# Labeo rohita Desmoplakin-like isoform X1 (ROHU_014574)

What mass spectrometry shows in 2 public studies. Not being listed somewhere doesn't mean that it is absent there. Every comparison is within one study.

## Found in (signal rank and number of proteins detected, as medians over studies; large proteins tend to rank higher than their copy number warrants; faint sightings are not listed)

  intestine [no. 230 of 2000 (1 study)]
  kidney (Labeo rohita with Edwardsiella tarda) [no. 140 of 660 (1 study)]
  kidney [no. 190 of 820 (1 study)]